Mus musculus Mras, Ras-related protein M-Ras [O08989]

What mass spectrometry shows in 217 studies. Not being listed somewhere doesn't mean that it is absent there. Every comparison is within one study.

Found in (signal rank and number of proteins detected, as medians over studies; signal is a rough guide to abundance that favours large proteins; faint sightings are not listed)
- frontal cortex [rank 960 of 5400 (2 studies, 750 to 1200)]
- sciatic nerve [rank 1600 of 6400 (5 studies, 1100 to 2100)]
- olfactory bulb [rank 1500 of 4800 (2 studies, 1100 to 1800)]
- lens fiber cells [rank 1000 of 2300 (1 study)]
- dentate gyrus [rank 1400 of 3800 (2 studies, 870 to 1800)]
- cerebral cortex [rank 1600 of 4800 (14 studies, middle half 1300 to 2100)]
- motor cortex [rank 1100 of 2100 (1 study)]
- prefrontal cortex [rank 1800 of 5600 (4 studies, 1400 to 2400)]
- corpus callosum [rank 1700 of 5100 (2 studies, 1500 to 1900)]
- hippocampus [rank 1600 of 4500 (35 studies, middle half 1200 to 2000)]
- cerebellum [rank 1900 of 6000 (9 studies, middle half 1400 to 2000)]
- nucleus accumbens [rank 1800 of 5400 (1 study)]
- dorsal root ganglion [rank 2200 of 7900 (3 studies, 1500 to 3300)]
- brain [rank 1800 of 5200 (40 studies, middle half 1600 to 2100)]
- thoracic aorta [rank 2300 of 7900 (1 study)]
- astrocytes [rank 2200 of 6800 (2 studies, 2000 to 2300)]
- brainstem [rank 1900 of 5000 (2 studies)]
- cortex [rank 1800 of 4200 (3 studies, 1500 to 2200)]
- cortical neurons [rank 2100 of 6000 (5 studies, 1800 to 3800)]
- primary neurons [rank 2600 of 9200 (1 study)]
- striatum [rank 2000 of 5400 (8 studies, middle half 1700 to 2600)]
- cortical cultures [rank 1900 of 4200 (1 study)]
- cultured hippocampal neurons [rank 1900 of 4400 (1 study)]
- medial prefrontal cortex [rank 1400 of 2400 (1 study)]
- lung fibroblasts [rank 2400 of 7100 (1 study)]
- forebrain [rank 2600 of 7600 (1 study)]
- hippocampal neurons [rank 2600 of 7300 (2 studies, 1900 to 3400)]
- ventral tegmental area [rank 1800 of 3200 (1 study)]
- thalamus [rank 3000 of 8800 (1 study)]
- spinal cord stem cell cultures [rank 2800 of 7700 (1 study)]
- MH22a cells [rank 2600 of 6300 (1 study)]
- hypothalamus [rank 2800 of 6700 (4 studies, 1600 to 3100)]
- hippocampal CA pyramidal cell layer [rank 2100 of 3800 (1 study)]
- mixed forebrain culture [rank 2000 of 3300 (1 study)]
- midbrain [rank 2600 of 5100 (1 study)]
- spinal cord [rank 2100 of 3300 (5 studies, 1300 to 2900)]
- peripheral nerve [rank 2000 of 2900 (1 study)]
- pluripotent stem cells [rank 3000 of 7000 (1 study)]
- dentate gyrus granule cell layer [rank 2200 of 3700 (1 study)]
- retina [rank 2800 of 5400 (6 studies, 1500 to 3400)]
- cortical cultures (Mus musculus with Human alphaherpesvirus 1) [rank 2400 of 4100 (1 study)]
- blastocyst [rank 2800 of 5200 (2 studies, 2400 to 3100)]
- circle of Willis [rank 2400 of 4000 (1 study)]
- neural retina [rank 3300 of 6200 (2 studies, 2400 to 4300)]
- kidney glomerulus [rank 4000 of 8800 (1 study)]
- glomerulus [rank 3400 of 6200 (2 studies, 1900 to 5000)]
- cortico-hippocampal neurons [rank 2800 of 4000 (1 study)]
- kidney [rank 3600 of 6200 (8 studies, middle half 3400 to 4400)]
- cortical astrocytes [rank 3700 of 6500 (1 study)]
- tenocytes [rank 3900 of 6200 (1 study)]
- liver [rank 4400 of 8100 (2 studies, 2800 to 6100)]
- microglia [rank 4000 of 6700 (6 studies, 3100 to 6300)]
- fibroblasts [rank 4600 of 7900 (1 study)]
- glomeruli [rank 5100 of 9700 (1 study)]
- lung [rank 5000 of 9100 (3 studies, 4000 to 5200)]
- splenic red pulp macrophages [rank 4200 of 6400 (1 study)]
- kidney tubules [rank 4300 of 6600 (1 study)]
- embryonic fibroblasts [rank 4800 of 8200 (5 studies, 3800 to 5700)]
- stomach [rank 4500 of 7100 (1 study)]
- NIH-3T3 cells [rank 4400 of 6800 (1 study)]
- spleen [rank 4700 of 7400 (4 studies, 3200 to 4900)]
- embryonic stem cells [rank 4500 of 6800 (3 studies, 3500 to 4600)]
- visceral adipose tissue [rank 5300 of 8700 (1 study)]
- subcutaneous adipose tissue [rank 5300 of 8700 (1 study)]
- hepatoma cells [rank 5500 of 8600 (1 study)]
- gonadal white adipocytes [rank 5300 of 7600 (1 study)]
- ovary [rank 5400 of 7900 (1 study)]
- testis [rank 6200 of 9600 (2 studies, 5500 to 7000)]

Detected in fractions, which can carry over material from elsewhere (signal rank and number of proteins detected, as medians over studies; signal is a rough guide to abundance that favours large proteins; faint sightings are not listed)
- brain, extracellular vesicles [rank 540 of 3700 (1 study)]
- brain and spinal cord, myelin [rank 670 of 4400 (1 study)]
- brain, synaptic vesicles [rank 830 of 3100 (1 study)]
- cerebral cortex, synaptosomes [rank 1200 of 6400 (2 studies, 1200 to 1300)]
- cerebral cortex, synaptoneurosomes [rank 1600 of 8600 (1 study)]
- spinal cord, insoluble fraction [rank 1100 of 3800 (1 study)]
- inferior colliculus, synaptosome-enriched P2 fraction [rank 1300 of 4700 (1 study)]
- hippocampus, synaptosomes [rank 1300 of 5000 (3 studies, 780 to 1400)]
- cortical neuron soma, soma [rank 1600 of 5800 (1 study)]
- brain microvessels, microvascular fragments [rank 2200 of 9100 (1 study)]
- hippocampus, cytosol [rank 2200 of 7800 (1 study)]
- striatum, synaptosomes [rank 2200 of 7800 (1 study)]
- cerebral cortex, cytosol [rank 2300 of 8200 (1 study)]

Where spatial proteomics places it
- plasma membrane [cortical neurons, E14TG2a cells]

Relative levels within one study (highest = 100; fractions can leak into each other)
- brain 100, kidney 25, liver 15
- brain 100, kidney 31, liver 19
- brain 100, lung 27, stomach 24, spleen 23, down to gonadal adipose tissue 18
- sciatic nerve 100, dorsal spinal cord 61, dorsal root ganglion 36
- frontal cortex 100, hippocampus 83, striatum 59, olfactory bulb 59, down to cerebellum 48
- fractions of 4T1 cells: small extracellular vesicles 100, large extracellular vesicles 40, 2800 g pellet 25, motile vesicles 17, down to blebbisomes 13

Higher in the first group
- 4 weeks vs 1 week of age, in brain of C57BL/6J mice: 1.6-fold (n=9)
- Acly shRNA knockdown vs control, in mouse C3H10T1/2 cells: quantified only in Acly knockdown (n=3)
- 2i + LIF medium vs serum + LIF medium, in 46C mouse embryonic stem cells: 5.2-fold (n=2)
- 4 weeks vs 1 week of age, in kidney of C57BL/6J mice: 2-fold (n=10)
- osmotic stress (sucrose 450 mosm/L, 24 h) vs control medium, both mock transfected, in mouse embryonic fibroblast (MEF) cells: 2.2-fold (n=5)
- E15.5 vs E14, in neocortex lysate of CD-1 mice: 2.1-fold (n=3)
- 4 weeks vs 1 week of age, in spleen of C57BL/6J mice: 2.4-fold (n=10)

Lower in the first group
- 24 h of epiblast-like cell induction vs untreated, in mouse embryonic stem cells (E14TG2a) differentiated towards epiblast-like cells: quantified only in 0 min (n=4)
- 72 h of epiblast-like cell induction vs untreated, in mouse embryonic stem cells (E14TG2a) differentiated towards epiblast-like cells: 3.3-fold (n=4)
- serum/LIF steady state vs 2iL ground state, in mouse E14Tg2a embryonic stem cells: quantified only in 2iL ground state (n=3)
- epiblast-like stem cells (72 h) vs 2iL ground state, in mouse E14Tg2a embryonic stem cells: quantified only in 2iL ground state (n=3)
- 2iL to serum/LIF for 1 day vs 2iL, in mouse E14Tg2a embryonic stem cells: quantified only in 2iL ground state (n=3)
- 2iL to serum/LIF for 3 days vs 2iL, in mouse E14Tg2a embryonic stem cells: quantified only in 2iL ground state (n=3); this study has 2 more such comparisons
- XO vs XX wild type, in female 1.8 XX mouse embryonic stem cells: quantified only in XX wild type (n=6)
- postnatal day 21 vs day 15, in oocytes isolated from mouse ovaries: 4.7-fold (n=6)

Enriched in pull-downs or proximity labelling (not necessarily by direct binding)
- anti-RBM5 mouse antibody pull-down vs no-antibody control, R6/2 model, in brain tissue of wild-type and R6/2 Huntington's disease model mice, co-immunoprecipitation: quantified only in HD RBM5 mouse Ab (n=4)

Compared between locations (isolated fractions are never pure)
- MoVes vs small EVs, in extracellular vesicles from mouse 4T1 breast cancer cells: 5.2-fold lower (n=3)
- MoVes vs large EVs, in extracellular vesicles from mouse 4T1 breast cancer cells: 2.6-fold lower (n=3)
- brain capillary fraction vs whole brain lysate, in Mus musculus: 2.4-fold lower (n=4)
- isolated brain endothelial cells vs full brain tissue, in Mus musculus: 12-fold lower (n=4)
- cerebellum vs frontal cortex, in Mus musculus: 2.1-fold lower (n=8)
- dorsal spinal cord vs dorsal root ganglia, in Mus musculus: 1.7-fold higher (n=6)
- kidney vs brain, in Mus musculus: 4.1-fold lower (n=2)
- kidney vs brain, in Mus musculus: 3.3-fold lower (n=2)
- kidney vs liver, ZT4, in Mus musculus nuclear extract: quantified only in Kidney ZT4 (n=3)
- liver vs brain, in Mus musculus: 6.7-fold lower (n=2)
- liver vs brain, in Mus musculus: 5.2-fold lower (n=2)